**ECH1 Delta(3,5)-Delta(2,4)-dienoyl-CoA isomerase, mitochondrial, Bos taurus**

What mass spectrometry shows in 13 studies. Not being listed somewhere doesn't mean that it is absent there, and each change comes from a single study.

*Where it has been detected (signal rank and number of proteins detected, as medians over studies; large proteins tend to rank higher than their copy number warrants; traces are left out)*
- kidney [no. 200 of 5200 (1 study)]
- rumen epithelium [no. 760 of 3000 (1 study)]
- testis [no. 1000 of 4400 (1 study)]
- sperm [no. 720 of 2100 (2 studies, 620 to 820)]
- arcuate nucleus [no. 1200 of 4300 (1 study)]
- cumulus cells [no. 1000 of 2100 (1 study)]
- anterior pituitary [no. 2100 of 3800 (1 study)]
- submandibular gland [no. 2100 of 3100 (1 study)]
- MDBK cells [no. 2200 of 3100 (1 study)]
- MDBK cells (Bos taurus with Caprine alphaherpesvirus 1) [no. 2200 of 3100 (1 study)]

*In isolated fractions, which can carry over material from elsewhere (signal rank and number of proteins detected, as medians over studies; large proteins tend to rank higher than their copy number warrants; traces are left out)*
- heart, mitochondria [no. 270 of 3500 (1 study)]

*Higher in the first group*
- pregnancy month >7 vs month 1-2 [corpus luteum of German Fleckvieh dairy cows]: 1.7x (n=8)
- conventional differentiation medium vs undifferentiated myoblasts in myoblast medium [primary bovine myoblast lines derived from skeletal muscle and expanded in culture]: 1.8x (n=2)